Mus musculus Mettl3, N(6)-adenosine-methyltransferase catalytic subunit METTL3

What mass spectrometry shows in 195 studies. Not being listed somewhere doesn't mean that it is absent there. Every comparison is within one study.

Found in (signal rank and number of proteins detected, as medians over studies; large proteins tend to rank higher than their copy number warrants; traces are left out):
- Hepa 1-6 cells | no. 1700 of 7800 (1 study)
- spermatocytes | no. 1600 of 7000 (1 study)
- 3T3-L1 adipocytes | no. 1100 of 3000 (1 study)
- spinal cord stem cell cultures | no. 1500 of 4900 (1 study)
- spleen B cells | no. 1800 of 5900 (2 studies)
- ovary | no. 2000 of 6900 (2 studies, 1100 to 2800)
- spermatogonia | no. 1800 of 5900 (2 studies, 1600 to 2100)
- pericytes | no. 1800 of 5000 (1 study)
- naive CD4+ T cells | no. 1700 of 4200 (2 studies, 1200 to 2100)
- neural retina | no. 2100 of 6200 (2 studies, 1900 to 2300)
- activated B cells | no. 2400 of 7800 (2 studies, 2200 to 2600)
- bone marrow inflammatory monocytes | no. 2300 of 6700 (1 study)
- B cells | no. 2200 of 6000 (3 studies, 1700 to 2600)
- pluripotent stem cells | no. 2400 of 7000 (1 study)
- microglia | no. 2400 of 7000 (5 studies, 2300 to 4300)
- retinal progenitor cells | no. 2000 of 4700 (1 study)
- activated CD4+ T cells | no. 2000 of 4400 (1 study)
- blood progenitor cells | no. 2700 of 8300 (1 study)
- head | no. 2300 of 5800 (1 study)
- Th2 cells | no. 2600 of 7200 (2 studies, 2400 to 2800)
- natural killer cells | no. 2200 of 4600 (1 study)
- round spermatids | no. 2500 of 6100 (2 studies, 2000 to 3000)
- bone marrow pro/pre-B cells | no. 2100 of 4200 (1 study)
- spleen T cells | no. 1900 of 3300 (1 study)
- MH22a cells | no. 2600 of 6300 (1 study)
- T cells | no. 2600 of 6100 (3 studies, 2400 to 4400)
- naive CD8+ T cells | no. 2300 of 4700 (2 studies, 1600 to 2900)
- marginal zone B cells | no. 2300 of 4900 (1 study)
- splenic marginal zone B cells | no. 2300 of 4900 (1 study)
- inhibitory forebrain neurons | no. 2100 of 3800 (1 study)
- Ba/F3 cells | no. 2500 of 5300 (2 studies, 2300 to 2600)
- fetal liver HSPCs | no. 2100 of 3800 (1 study)
- embryo | no. 2600 of 5700 (1 study)
- MutuDC cells | no. 2800 of 6400 (1 study)
- embryonic cerebral cortex | no. 2800 of 6200 (2 studies, 1500 to 4000)
- neuroblastoma tumor | no. 3300 of 8200 (2 studies, 2200 to 4400)
- CD4+ T cells | no. 3000 of 7100 (7 studies, 1400 to 4500)
- forebrain excitatory neurons | no. 2500 of 4700 (1 study)
- posterior presomitic mesoderm | no. 3100 of 7400 (1 study)
- retina | no. 2500 of 4600 (8 studies, middle half 1800 to 2800)
- cortical neurons (Mus musculus with West Nile virus) | no. 2600 of 4800 (1 study)
- CGR8 cells | no. 2800 of 6000 (1 study)
- preMegE bone marrow progenitors | no. 2400 of 4200 (1 study)
- CD8+ T cells | no. 3100 of 6700 (9 studies, middle half 2100 to 3200)
- podocytes | no. 3200 of 7400 (1 study)
- MIN6 cells | no. 3400 of 8300 (1 study)
- preCFU-E bone marrow progenitors | no. 2500 of 4400 (1 study)
- LLC cells | no. 2800 of 5500 (1 study)
- anterior presomitic mesoderm | no. 3300 of 7500 (1 study)
- lung adenocarcinoma cells | no. 2900 of 5500 (1 study)
- gastruloids | no. 2700 of 5000 (1 study)
- thymus | no. 3400 of 7800 (3 studies, 2100 to 4100)
- somites | no. 3400 of 7500 (1 study)
- ML-1 cells | no. 3400 of 7000 (1 study)
- NIH-3T3 cells | no. 3400 of 6800 (1 study)
- embryo head | no. 3600 of 7400 (1 study)
- embryonic stem cells | no. 3000 of 5100 (22 studies, middle half 2500 to 3100)
- cytotoxic T cells | no. 3400 of 6700 (4 studies, 3300 to 4000)
- activated splenocytes | no. 3000 of 5000 (1 study)
- neocortex | no. 3000 of 5100 (1 study)
- spleen | no. 3700 of 7800 (8 studies, middle half 3000 to 4200)
- peritoneal exudate cells | no. 2900 of 4700 (1 study)
- astrocytes | no. 3500 of 6800 (2 studies, 3400 to 3600)
- glomeruli | no. 4200 of 9700 (1 study)
- AML cells | no. 3200 of 5600 (1 study)
- femur | no. 3400 of 6200 (1 study)
- immortalized bone marrow-derived macrophages | no. 3100 of 5100 (1 study)
- C2C12 cells | no. 3700 of 7200 (1 study)
- mast cells | no. 3600 of 6600 (1 study)
- pelvis | no. 3500 of 6100 (1 study)
- lymph node T cells | no. 3800 of 7000 (1 study)
- peritoneal mast cells | no. 3100 of 4700 (1 study)
- forearm bone | no. 3600 of 6400 (1 study)
- lung | no. 3900 of 7500 (4 studies, 3000 to 6500)
- BV-2 cells | no. 3600 of 6200 (3 studies, 1100 to 5400)
- B16-F10 cells | no. 3900 of 7400 (1 study)
- glomerulus | no. 3600 of 6200 (2 studies, 3300 to 3900)
- pancreatic epithelial cells | no. 3400 of 5400 (1 study)
- pancreatic cancer organoids | no. 3300 of 5100 (1 study)
- iKras PDAC cells | no. 3300 of 5100 (1 study)
- peritoneal macrophages | no. 3900 of 6800 (1 study)
- fibroblasts | no. 3300 of 4800 (1 study)
- blastocyst | no. 3500 of 5200 (2 studies, 2900 to 4000)
- skeletal muscle | no. 4200 of 7500 (2 studies, 4000 to 4500)
- embryonic fibroblasts | no. 4000 of 6800 (10 studies, middle half 3900 to 4600)
- Neuro-2a cells | no. 4200 of 7200 (2 studies, 4100 to 4400)
- colon epithelium (Mus musculus with Citrobacter rodentium) | no. 4000 of 6300 (1 study)
- bone marrow-derived macrophages | no. 4200 of 7000 (2 studies, 3500 to 4900)
- pancreatic islets | no. 4700 of 8500 (2 studies, 4500 to 4800)
- cortical neurons | no. 4000 of 6200 (4 studies, 2500 to 5900)
- tenocytes | no. 4000 of 6200 (1 study)
- IMG microglial cells | no. 4500 of 7700 (2 studies, 4200 to 4900)
- BMA3.1A7 cells | no. 3900 of 5500 (1 study)
- colon epithelial cells | no. 4600 of 7700 (1 study)
- bEnd.3 cells | no. 3900 of 5600 (1 study)
- kidney | no. 4600 of 7800 (4 studies, 3000 to 6100)
- cardiac outflow tract | no. 4200 of 6200 (1 study)
- striatum | no. 4600 of 7700 (2 studies, 4400 to 4900)
- hepatoma cells | no. 5000 of 8600 (1 study)
- mammary xenograft tumor (Homo sapiens with Mus musculus) | no. 4900 of 8300 (1 study)
- brain | no. 5100 of 8900 (4 studies, 3800 to 5500)
- testis | no. 5000 of 8400 (3 studies, 3900 to 5000)
- liver | no. 5500 of 8900 (3 studies, 4500 to 6200)
- primary neurons | no. 5600 of 9200 (1 study)
- colon | no. 5500 of 8700 (2 studies, 4800 to 6200)
- spinal cord macrophages | no. 5500 of 8400 (1 study)
- subcutaneous adipose tissue | no. 5700 of 8700 (1 study)
- hippocampus | no. 5400 of 7700 (3 studies, 4300 to 5700)
- visceral adipose tissue | no. 5800 of 8700 (1 study)
- thalamus | no. 6100 of 8800 (1 study)

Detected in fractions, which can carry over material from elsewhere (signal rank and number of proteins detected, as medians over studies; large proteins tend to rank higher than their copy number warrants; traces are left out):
- RAW264.7 cells, phagosomes | no. 760 of 2800 (1 study)
- embryonic stem cells, nucleus | no. 860 of 3100 (1 study)
- embryonic stem cells, chromatin | no. 1200 of 5700 (2 studies, 910 to 1500)

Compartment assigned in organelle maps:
- endoplasmic reticulum (UniProt gives nucleus and cytoplasm) | cortical neurons

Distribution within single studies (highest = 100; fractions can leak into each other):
- microglia 100, BV-2 cells 9, cultured microglia 5

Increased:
- LPS and IL-4 (24 h) vs naive — CD19+ B cells sorted from lymph nodes of adult C57BL/6 mice — 1.9x (n=3)
- Clpp knockout plus Lonp1 knockdown vs control — immortalized mouse embryonic fibroblasts — quantified only in CLPP KO + LONP1 KD (n=3)
- Ndufs4 knockout vs non-targeting control — allograft tumors of mouse melanoma cells grown in C57BL/6 mice — 1.5x (n=4)
- Mov10l1 conditional knockout vs littermate control — testes of adult mice — 3.7x (n=5)

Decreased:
- trametinib plus nintedanib (3 days) vs untreated — secreted proteins in concentrated culture supernatant of mouse 9091 pancreatic cancer cells — quantified only in 9091 control (n=3)
- trametinib plus nintedanib (7 days) vs untreated — secreted proteins in concentrated culture supernatant of mouse 9091 pancreatic cancer cells — quantified only in 9091 control (n=3)
- LPS + IL-4 stimulation vs naive — primary B cells from mouse lymph nodes, activated in culture — 2.4x (n=3)
- anti-CD40 + IL-4 (40 h) vs naive — B cells purified from lymph nodes of adult C57BL/6 mice — 1.7x (n=3)
- anti-IgM + IL-4 (40 h) vs naive — B cells purified from lymph nodes of adult C57BL/6 mice — 1.5x (n=3)
- CYLD-deficient vs wild-type, day 3 of reprogramming — mouse embryonic fibroblasts and early iPSC colonies during reprogramming with Yamanaka factors — 1.6x (n=3)
- 4 weeks vs 1 week of age — kidney of C57BL/6J mice — 2x (n=10)
- morula vs 8-cell embryo — mouse oocytes and preimplantation embryos — 4.4x (n=3)
- IFN-γ activation vs resting — phagosomes isolated from RAW264.7 mouse macrophages — 1.9x (n=3)

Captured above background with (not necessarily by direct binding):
- emGFP-RBM15 pull-down (doxycycline-induced) vs uninduced control pull-down — anti-GFP pull-downs from nuclear extracts of mouse embryonic stem cells carrying inducible emGFP-RBM15 — quantified only in RBM15 IP (n=2)

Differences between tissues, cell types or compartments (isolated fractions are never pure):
- kidney vs brain — Mus musculus — 1.4x lower (n=2)
- nucleus vs cytosol — mouse neural stem cells — 1.6x higher (n=4)
- outer nuclear layer vs photoreceptor segments, in control mice — Mus musculus — 15x higher (n=6)

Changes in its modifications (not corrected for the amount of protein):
- S30 phosphorylation (Q8C3P7): MEK inhibitor vs DMSO — mouse Ba/F3 pro-B cells expressing JAK2 V617F — 9.2x lower (n=4)
- S43 phosphorylation (Q8C3P7): ruxolitinib and EPO vs EPO alone, wild-type JAK2 — mouse Ba/F3 pro-B cells expressing JAK2 — 3x lower (n=4)
- S50 phosphorylation (Q8C3P7): JAK2 V617F vs wild-type JAK2, both untreated — mouse Ba/F3 pro-B cells expressing JAK2 — 1.9x lower (n=4)
- S50 phosphorylation (Q8C3P7): ruxolitinib and EPO vs EPO alone, wild-type JAK2 — mouse Ba/F3 pro-B cells expressing JAK2 — 1.5x higher (n=4)
- S50 phosphorylation (Q8C3P7): HBSS starvation (1 h) vs fed DMEM, in ULK1-re-expressing cells — ULK1/ULK2 double knockout mouse embryonic fibroblasts — 1.9x higher (n=5)
- S50 phosphorylation (Q8C3P7): 30 min of epiblast-like cell induction vs untreated — mouse embryonic stem cells (E14TG2a) differentiated towards epiblast-like cells — 4.8x lower (n=4)
- S50 phosphorylation (Q8C3P7): 1 h of epiblast-like cell induction vs untreated — mouse embryonic stem cells (E14TG2a) differentiated towards epiblast-like cells — 4.9x lower (n=4)
- S50 phosphorylation (Q8C3P7): Fgfr2 lacking exon 18 fused to Bicc1 vs full-length Fgfr2 fused to Bicc1 — mouse NMuMG mammary epithelial cells stably expressing the indicated construct — 1.6x lower (n=3)